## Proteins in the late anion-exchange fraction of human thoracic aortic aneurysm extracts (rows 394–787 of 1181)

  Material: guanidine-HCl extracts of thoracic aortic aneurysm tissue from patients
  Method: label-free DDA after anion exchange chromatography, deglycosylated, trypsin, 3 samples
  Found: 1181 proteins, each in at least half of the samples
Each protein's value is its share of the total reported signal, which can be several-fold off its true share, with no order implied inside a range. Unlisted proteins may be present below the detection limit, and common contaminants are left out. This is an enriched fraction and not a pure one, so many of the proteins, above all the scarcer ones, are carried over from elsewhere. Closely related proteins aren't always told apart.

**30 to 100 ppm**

| gene | protein id | annotated in |
| --- | --- | --- |
| ABHD14B | Q96IU4 | cytoplasm and nucleus |
| ACTR1A | P61163 | cytoplasm and cytoskeleton |
| AGT | P01019 | secreted |
| AK1 | P00568 | cytoplasm |
| ANK1 | P16157 | cytoplasm and cytoskeleton |
| ANP32B | Q92688 | nucleus and cytoplasm |
| AP2A1 | O95782 | cell membrane and membrane |
| APLP2 | Q06481 | cell membrane and nucleus |
| APOB | P04114 | cytoplasm and secreted |
| APOH | P02749 | secreted |
| AQP1 | P29972 | cell membrane |
| ARHGDIB | P52566 | cytoplasm and cytosol |
| ASPH | Q12797 | endoplasmic reticulum and sarcoplasmic reticulum membrane |
| ATIC | P31939 | cytoplasm and cytosol |
| ATL3 | Q6DD88 | endoplasmic reticulum |
| BLVRA | P53004 | cytoplasm and cytosol |
| C1QB | P02746 | secreted and cell surface |
| C1S | P09871 | secreted and cell surface |
| C2 | P06681 | secreted and cell surface |
| C4B | P0C0L5 | secreted and synapse |
| C7 | P10643 | secreted and target cell membrane |
| C8A | P07357 | secreted and target cell membrane |
| C8B | P07358 | secreted and target cell membrane |
| C8G | P07360 | secreted and target cell membrane |
| CALM3/CALM2/CALM1 | P0DP25 | cytoplasm and cytoskeleton |
| CAMK2D | Q13557 | cell membrane and sarcolemma |
| CAP2 | P40123 | cell membrane |
| CAPN1 | P07384 | cytoplasm and cell membrane |
| CAVIN2 | O95810 | cytoplasm and cytosol |
| CCT3 | P49368 | cytoplasm |
| CCT4 | P50991 | cytoplasm and melanosome |
| CCT5 | P48643 | cytoplasm and cytoskeleton |
| CCT6A | P40227 | cytoplasm |
| CCT7 | Q99832 | cytoplasm |
| CD81 | P60033 | cell membrane and basolateral cell membrane |
| CDC42 | P60953 | cell membrane and cytoplasm |
| CES1 | P23141 | endoplasmic reticulum and cytoplasm |
| CKAP4 | Q07065 | endoplasmic reticulum and cell membrane |
| CKB | P12277 | cytoplasm and cytosol |
| CNN2 | Q99439 |  |
| COL1A1 | P02452 | secreted and extracellular space |
| COL4A1 | P02462 | secreted and extracellular space |
| COL5A1 | P20908 | secreted and extracellular space |
| COPB1 | P53618 | cytoplasm and Golgi |
| COPG1 | Q9Y678 | cytoplasm and Golgi |
| CPPED1 | Q9BRF8 | cytoplasm |
| CRYZ | Q08257 | cytoplasm |
| CTNNA1 | P35221 | cytoplasm and cytoskeleton |
| CTSB | P07858 | lysosome and melanosome |
| DBNL | Q9UJU6 | cytoplasm and cytoskeleton |
| DDX39B/DDX39A | Q13838 | nucleus and cytoplasm |
| DYNLL1 | P63167 | cytoplasm and cytoskeleton |
| EDIL3 | O43854 | secreted |
| EFHD1 | Q9BUP0 | mitochondrion |
| EHD3 | Q9NZN3 | recycling endosome membrane and cell membrane |
| EIF4A2 | Q14240 |  |
| EIF5 | P55010 | cytoplasm |
| EIF5A/EIF5AL1/EIF5A2 | P63241 | cytoplasm and nucleus |
| EML2 | O95834 | cytoplasm and cytoskeleton |
| ERLIN2 | O94905 | endoplasmic reticulum |
| ERP44 | Q9BS26 | endoplasmic reticulum |
| ESYT1 | Q9BSJ8 | endoplasmic reticulum and cell membrane |
| F9 | P00740 | secreted |
| FHL2 | Q14192 | cytoplasm and nucleus |
| FHL3 | Q13643 | nucleus and cytoplasm |
| FRZB | Q92765 | secreted |
| FTL | P02792 | cytoplasmic vesicle and autophagosome |
| G6PD | P11413 | cytoplasm and cytosol |
| GANAB | Q14697 | endoplasmic reticulum and Golgi |
| GJA1 | P17302 | cell membrane and cell junction |
| GLUD1/GLUD2 | P00367 | mitochondrion and endoplasmic reticulum |
| GNB1 | P62873 |  |
| GPC6 | Q9Y625 | cell membrane and secreted |
| GSTM3 | P21266 | cytoplasm |
| GSTO1 | P78417 | cytoplasm and cytosol |
| HADHA | P40939 | mitochondrion |
| HBG1 | P69891 |  |
| HK1 | P19367 | mitochondrion and cytoplasm |
| HNRNPU | Q00839 | nucleus and chromosome |
| HSPA2 | P54652 | cytoplasm and cytoskeleton |
| IGHV3-9/IGHV3-43D | P01782 | secreted and cell membrane |
| IGHV5-51/IGHV5-10-1 | A0A0C4DH38 | secreted and cell membrane |
| IGKV3D-20 | A0A0C4DH25 | secreted and cell membrane |
| IGKV4-1 | P06312 | secreted and cell membrane |
| IGLL5/IGLC1 | B9A064 | secreted |
| IMMT | Q16891 | mitochondrion |
| IPO5 | O00410 | cytoplasm and nucleus |
| ITGB5 | P18084 | cell membrane |
| KCTD12 | Q96CX2 | presynaptic cell membrane and postsynaptic cell membrane |
| KIF5B | P33176 | cytoplasm and cytoskeleton |
| KNG1 | P01042 | secreted and extracellular space |
| KRT19 | P08727 |  |
| KRT8 | P05787 | cytoplasm and nucleus |
| KTN1 | Q86UP2 | endoplasmic reticulum |
| LAMC1 | P11047 | secreted and extracellular space |
| LBP | P18428 | secreted and cytoplasmic granule membrane |
| LDB3 | O75112 | cytoplasm and perinuclear region |
| LTA4H | P09960 | cytoplasm |
| MAP4 | P27816 | cytoplasm and cytoskeleton |
| MAPK1 | P28482 | cytoplasm and cytoskeleton |
| MATR3 | P43243 | nucleus |
| MDH2 | P40926 | mitochondrion |
| MYO1D | O94832 | cytoplasm and perikaryon |
| MYOF | Q9NZM1 | cell membrane and nucleus |
| NAP1L1 | P55209 | nucleus and melanosome |
| NDRG1 | Q92597 | cytoplasm and cytosol |
| NUCB1 | Q02818 | Golgi and cytoplasm |
| OLFML1 | Q6UWY5 | secreted |
| OLFML3 | Q9NRN5 | secreted |
| PCBP1 | Q15365 | nucleus and cytoplasm |
| PCOLCE | Q15113 | secreted |
| PDCD6IP | Q8WUM4 | cytoplasm and cytosol |
| PEBP1 | P30086 | cytoplasm |
| PFKL | P17858 | cytoplasm |
| PFKM | P08237 | cytoplasm |
| POGLUT3 | Q7Z4H8 | endoplasmic reticulum |
| PON1 | P27169 | secreted and extracellular space |
| PPP1R7 | Q15435 | nucleus |
| PRDX4 | Q13162 | cytoplasm and endoplasmic reticulum |
| PROS1 | P07225 | secreted |
| PSMA4 | P25789 | cytoplasm and nucleus |
| PSMA5 | P28066 | cytoplasm and nucleus |
| PSMA7/PSMA8 | O14818 | cytoplasm and nucleus |
| PSMD1 | Q99460 |  |
| PSMD2 | Q13200 |  |
| PTGES3 | Q15185 | cytoplasm |
| QSOX1 | O00391 | Golgi and secreted |
| RAB6A/RAB6B | P20340 | Golgi and cytoplasmic vesicle |
| RAP1B/RAP1BL | P61224 | cell membrane and cytoplasm |
| RCN1 | Q15293 | endoplasmic reticulum |
| RNASE4 | P34096 | secreted |
| S100A6 | P06703 | nucleus and cytoplasm |
| SCRN1 | Q12765 | cytoplasm |
| SEPTIN11 | Q9NVA2 | cytoplasm and cytoskeleton |
| SERPINA4 | P29622 | secreted |
| SERPINA5 | P05154 | secreted and extracellular space |
| SERPINB1 | P30740 | secreted and cytoplasm |
| SET/SETSIP | Q01105 | cytoplasm and cytosol |
| SFXN3 | Q9BWM7 | mitochondrion |
| SLC25A4/SLC25A6 | P12235 | mitochondrion and membrane |
| SLC4A1 | P02730 | cell membrane and basolateral cell membrane |
| SMOC2 | Q9H3U7 | secreted and extracellular space |
| SMTN | P53814 | cytoplasm and cytoskeleton |
| SND1 | Q7KZF4 | cytoplasm and nucleus |
| SNX1 | Q13596 | endosome membrane and Golgi |
| SNX2 | O60749 | early endosome membrane and cell projection |
| SOD1 | P00441 | cytoplasm and nucleus |
| SOD2 | P04179 | mitochondrion |
| SRPX | P78539 | cell surface |
| SUSD5 | O60279 | membrane |
| SVIL | O95425 | cell membrane and cytoplasm |
| SYNCRIP | O60506 | cytoplasm and microsome |
| SYNM | O15061 | cytoplasm and cytoskeleton |
| TALDO1 | P37837 | nucleus and cytoplasm |
| TCP1 | P17987 | cytoplasm and cytosol |
| THBS2 | P35442 |  |
| TIMP3 | P35625 | secreted and extracellular space |
| TUBB2A | Q13885 | cytoplasm and cytoskeleton |
| TUBB6 | Q9BUF5 | cytoplasm and cytoskeleton |
| TXN | P10599 | nucleus and cytoplasm |
| TXNDC5 | Q8NBS9 | endoplasmic reticulum |
| TXNL1 | O43396 | cytoplasm and nucleus |
| UCHL1 | P09936 | cytoplasm and endoplasmic reticulum |
| UGP2 | Q16851 | cytoplasm |
| VDAC1 | P21796 | mitochondrion and cell membrane |
| VDAC2 | P45880 | mitochondrion and membrane |
| XRCC5 | P13010 | nucleus and nucleolus |
| XRCC6 | P12956 | nucleus and chromosome |

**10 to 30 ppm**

| symbol | protein id | annotated in |
| --- | --- | --- |
| ACADVL | P49748 | mitochondrion |
| ACLY | P53396 | cytoplasm and cytosol |
| ACO2 | Q99798 | mitochondrion |
| ACTN2 | P35609 | cytoplasm and myofibril |
| ACTR1B | P42025 | cytoplasm and cytoskeleton |
| ADD1 | P35611 | cytoplasm and cytoskeleton |
| ADGRE5 | P48960 | cell membrane and secreted |
| AHCY | P23526 | cytoplasm and melanosome |
| AHSG | P02765 | secreted |
| AKR1C1 | Q04828 | cytoplasm and cytosol |
| AKR1C3/AKR1C4 | P42330 | cytoplasm |
| AKR7A2 | O43488 | mitochondrion and Golgi |
| ALAD | P13716 | cytoplasm and cytosol |
| ALDH9A1 | P49189 | cytoplasm and cytosol |
| ANG | P03950 | secreted and nucleus |
| ANP32E | Q9BTT0 | cytoplasm and nucleus |
| ANXA7 | P20073 |  |
| AP1B1 | Q10567 | Golgi and cytoplasmic vesicle |
| APEH | P13798 | cytoplasm |
| APMAP | Q9HDC9 | membrane |
| ARL6IP5 | O75915 | endoplasmic reticulum and cell membrane |
| ARPC1A | Q92747 | cytoplasm and cytoskeleton |
| ARPC3 | O15145 | cytoplasm and cytoskeleton |
| ARPC5 | O15511 | cytoplasm and cytoskeleton |
| ATP5F1C | P36542 | mitochondrion |
| ATP5PB | P24539 | mitochondrion |
| C1QA | P02745 | secreted and cell surface |
| C1QBP | Q07021 | mitochondrion and nucleus |
| C1QTNF5 | Q9BXJ0 | secreted |
| C4BPB | P20851 | secreted |
| C6 | P13671 | secreted and target cell membrane |
| CACNA2D1 | P54289 | membrane and cell membrane |
| CAPNS1 | P04632 | cytoplasm and cell membrane |
| CAPZA1 | P52907 | cytoplasm and cytoskeleton |
| CBR3 | O75828 | cytoplasm |
| CCN5 | O76076 | secreted |
| CD9 | P21926 | cell membrane and membrane |
| CDC37 | Q16543 | cytoplasm |
| CFL2 | Q9Y281 | nucleus and cytoplasm |
| CLIP1 | P30622 | cytoplasm and cytoskeleton |
| CNDP2 | Q96KP4 | cytoplasm |
| COL4A2 | P08572 | secreted and extracellular space |
| COMT | P21964 | cytoplasm and cell membrane |
| CORO1B | Q9BR76 | cytoplasm and cytoskeleton |
| CRIP1 | P50238 |  |
| CSTB | P04080 | cytoplasm and nucleus |
| CTPS1 | P17812 | cytoplasm and cytosol |
| CTSG | P08311 | cell membrane and cytoplasmic granule |
| DARS1 | P14868 | cytoplasm and cytosol |
| DDAH2 | O95865 | cytoplasm and mitochondrion |
| DDX1 | Q92499 | nucleus and cytoplasm |
| DKK3 | Q9UBP4 | secreted |
| DYNC1H1 | Q14204 | cytoplasm and cytoskeleton |
| DYNC1I2 | Q13409 | cytoplasm and cytoskeleton |
| EEF1B2 | P24534 |  |
| EHD1 | Q9H4M9 | recycling endosome membrane and early endosome membrane |
| EIF2S1 | P05198 | cytoplasm and stress granule |
| EIF6 | P56537 | cytoplasm and nucleus |
| EPB41 | P11171 | cytoplasm and cytoskeleton |
| EPB41L2 | O43491 | cytoplasm and cytoskeleton |
| EPB42 | P16452 | cell membrane and cytoplasm |
| ERO1A | Q96HE7 | endoplasmic reticulum and Golgi |
| FAM114A1 | Q8IWE2 | cytoplasm |
| FGL2 | Q14314 | secreted |
| FILIP1L | Q4L180 | cytoplasm and membrane |
| FLII | Q13045 | nucleus and cytoplasm |
| FTH1 | P02794 | cytoplasm and lysosome |
| GAS6 | Q14393 | secreted |
| GASK1B | Q6UWH4 | Golgi |
| GLG1 | Q92896 | Golgi and cytoplasm |
| GLO1 | Q04760 |  |
| GPC4 | O75487 | cell membrane and secreted |
| GRHPR | Q9UBQ7 |  |
| GSPT1 | P15170 |  |
| GSTM2 | P28161 | cytoplasm |
| GSTT1 | P30711 | cytoplasm |
| HADH | Q16836 | mitochondrion |
| HADHB | P55084 | mitochondrion and endoplasmic reticulum |
| HIP1 | O00291 | cytoplasm and nucleus |
| HLA-A/HLA-H | P04439 | cell membrane and endoplasmic reticulum |
| HLA-DRA | P01903 | cell membrane and endoplasmic reticulum |
| HNRNPA2B1 | P22626 | nucleus and nucleoplasm |
| HNRNPA3 | P51991 | nucleus |
| HNRNPH1 | P31943 | nucleus and nucleoplasm |
| HNRNPL | P14866 | nucleus and nucleoplasm |
| HOOK3 | Q86VS8 | cytoplasm and cytoskeleton |
| HSD17B10 | Q99714 | mitochondrion |
| HSD17B12 | Q53GQ0 | endoplasmic reticulum |
| HSPA6 | P17066 |  |
| HSPA9 | P38646 | mitochondrion and nucleus |
| IDH1 | O75874 | cytoplasm and cytosol |
| IGHA2 | P01877 | secreted and cell membrane |
| IGHV1-18 | A0A0C4DH31 | secreted and cell membrane |
| IGHV1-46/IGHV1-69/IGHV1-8/… | P01743 | secreted and cell membrane |
| IGHV4-4/IGHV4-61/IGHV4-59/… | A0A075B6R2 | secreted and cell membrane |
| IGKV1D-39/IGKV1-39 | P04432 | secreted and cell membrane |
| IGLV3-21 | P80748 | secreted and cell membrane |
| ITGB3 | P05106 | cell membrane and cell projection |
| ITGBL1 | O95965 | secreted |
| ITIH5 | Q86UX2 | secreted |
| ITM2B | Q9Y287 | Golgi and cell membrane |
| JUP | P14923 | cell junction and adherens junction |
| KLC1 | Q07866 | cell projection and growth cone |
| LANCL1 | O43813 | cytoplasm and cell membrane |
| LCP1 | P13796 | cytoplasm and cytoskeleton |
| LIMS1 | P48059 | cell junction and focal adhesion |
| LOXL1 | Q08397 | secreted and extracellular space |
| MIF | P14174 | secreted and cytoplasm |
| MPO | P05164 | lysosome |
| MTAP | Q13126 | cytoplasm and nucleus |
| MTHFD1 | P11586 | cytoplasm |
| MYL12B | O14950 |  |
| MYL3/MYL1 | P08590 |  |
| NACA | E9PAV3 | cytoplasm and nucleus |
| NAGK | Q9UJ70 |  |
| NAPA | P54920 | cell membrane |
| NNMT | P40261 | cytoplasm |
| NOTCH3 | Q9UM47 | cell membrane and nucleus |
| NPEPPS | P55786 | cytoplasm and cytosol |
| NPNT | Q6UXI9 | secreted and extracellular space |
| NPTN | Q9Y639 | cell membrane and postsynaptic density |
| OLA1 | Q9NTK5 | cytoplasm and nucleus |
| OSTF1 | Q92882 | cytoplasm |
| OTUB1 | Q96FW1 | cytoplasm |
| PAFAH1B1 | P43034 | cytoplasm and cytoskeleton |
| PARK7 | Q99497 | cell membrane and cytoplasm |
| PCMT1 | P22061 | cytoplasm and cytosol |
| PCNT | O95613 | cytoplasm and cytoskeleton |
| PCOLCE2 | Q9UKZ9 | secreted |
| PDCD6 | O75340 | endoplasmic reticulum and cytoplasmic vesicle |
| PDE5A | O76074 |  |
| PDLIM2 | Q96JY6 | cytoplasm and nucleus |
| PDLIM4 | P50479 | cytoplasm and cytoskeleton |
| PFN2 | P35080 | cytoplasm and cytoskeleton |
| PGD | P52209 | cytoplasm |
| PGM2 | Q96G03 | cytoplasm and cytosol |
| PGRMC1 | O00264 | microsome membrane and smooth endoplasmic reticulum membrane |
| PGRMC2 | O15173 | membrane and nucleus |
| PHB1 | P35232 | mitochondrion and nucleus |
| PHB2 | Q99623 | mitochondrion and cytoplasm |
| PHGDH | O43175 |  |
| PIP4K2A | P48426 | cell membrane and nucleus |
| PITPNB | P48739 | Golgi and endoplasmic reticulum |
| PLA2G2A | P14555 | secreted and cell membrane |
| PLCD1 | P51178 |  |
| PNP | P00491 | cytoplasm |
| PPP1R12A | O14974 | cytoplasm and cytoskeleton |
| PPP2CA/PPP2CB | P67775 | cytoplasm and nucleus |
| PRDX3 | P30048 | mitochondrion and cytoplasm |
| PRDX5 | P30044 | mitochondrion and cytoplasm |
| PRKACA | P17612 | cytoplasm and cell membrane |
| PSMA2 | P25787 | cytoplasm and nucleus |
| PSMA3 | P25788 | cytoplasm and nucleus |
| PSMA6 | P60900 | cytoplasm and nucleus |
| PSMB3 | P49720 | cytoplasm and nucleus |
| PSMB4 | P28070 | cytoplasm and nucleus |
| PSMC6 | P62333 | cytoplasm and nucleus |
| PTPA | Q15257 | cytoplasm and nucleus |
| PTPN11 | Q06124 | cytoplasm and nucleus |
| QDPR | P09417 |  |
| RAB11B/RAB11A | Q15907 | recycling endosome membrane and cytoplasmic vesicle |
| RAB1B/RAB1C | Q9H0U4 | cytoplasm and membrane |
| RAB21 | Q9UL25 | endoplasmic reticulum and Golgi |
| RAB23 | Q9ULC3 | cell membrane and cytoplasm |
| RAB2A/RAB2B | P61019 | endoplasmic reticulum and melanosome |
| RAB7A | P51149 | cytoplasmic vesicle and phagosome membrane |
| RACK1 | P63244 | cell membrane and cytoplasm |
| RANBP2/PPIE | P49792 | nucleus and nuclear pore complex |
| RPL12 | P30050 | cytoplasm |
| RPL14 | P50914 | cytoplasm |
| RPL23 | P62829 | cytoplasm |
| RPL30 | P62888 | cytoplasm |
| RPL7A | P62424 | cytoplasm |
| RPN2 | P04844 | endoplasmic reticulum |
| RPS15A | P62244 | cytoplasm and nucleus |
| RPS2 | P15880 | cytoplasm and nucleus |
| RPS20 | P60866 | cytoplasm |
| RPS3A | P61247 | cytoplasm and nucleus |
| RPS5 | P46782 | cytoplasm and nucleus |
| RTN3 | O95197 | endoplasmic reticulum and Golgi |
| S100A8 | P05109 | secreted and cytoplasm |
| S100A9 | P06702 | secreted and cytoplasm |
| SARS1 | P49591 | cytoplasm and nucleus |
| SBSPON | Q8IVN8 | secreted and extracellular space |
| SCUBE3 | Q8IX30 | secreted and cell surface |
| SEPTIN8 | Q92599 | cytoplasm and cytoskeleton |
| SERPINE1 | P05121 | secreted |
| SERPINF2 | P08697 | secreted |
| SH3GL1 | Q99961 | cytoplasm and early endosome membrane |
| SH3GLB2 | Q9NR46 | cytoplasm |
| SLMAP | Q14BN4 | cell membrane and sarcolemma |
| SMS | P52788 |  |
| SNRPD3 | P62318 | cytoplasm and cytosol |
| SNTB2 | Q13425 | membrane and cytoplasmic vesicle |
| SNX18 | Q96RF0 | endomembrane system and endosome membrane |
| SORBS3 | O60504 | cell junction and cytoplasm |
| SOST | Q9BQB4 | secreted and extracellular space |
| SPON1 | Q9HCB6 | secreted and extracellular space |
| SQOR | Q9Y6N5 | mitochondrion |
| SRSF7 | Q16629 | nucleus and cytoplasm |
| SSR1 | P43307 | endoplasmic reticulum |
| STAB1 | Q9NY15 | membrane |
| STAT3 | P40763 | cytoplasm and nucleus |
| STOM | P27105 | cell membrane and cytoplasm |
| SUB1 | P53999 | nucleus |
| TFG | Q92734 | endoplasmic reticulum |
| TMED10 | P49755 | endoplasmic reticulum and Golgi |
| TMED9 | Q9BVK6 | endoplasmic reticulum and Golgi |
| TNFRSF11B | O00300 | secreted |
| TNS3 | Q68CZ2 | cell junction and focal adhesion |
| TPP1 | O14773 | lysosome and melanosome |
| TPSB2/TPSAB1/TPSD1 | P20231 | secreted |
| TRIP6 | Q15654 | cytoplasm and cytoskeleton |
| TSN | Q15631 | cytoplasm and nucleus |
| TUBA1C | Q9BQE3 | cytoplasm and cytoskeleton |
| TUFM | P49411 | mitochondrion |
| UBA2 | Q9UBT2 | cytoplasm and nucleus |
| UBE2L3/UBE2L5 | P68036 | nucleus and cytoplasm |
| UGDH | O60701 |  |
| UQCRC1 | P31930 | mitochondrion |
| UQCRC2 | P22695 | mitochondrion |
| USO1 | O60763 | cytoplasm and cytosol |
| USP14 | P54578 | cytoplasm and cell membrane |
| VPS26A | O75436 | cytoplasm and endosome membrane |
| VWF | P04275 | secreted and extracellular space |
| XPO1 | O14980 | cytoplasm and nucleus |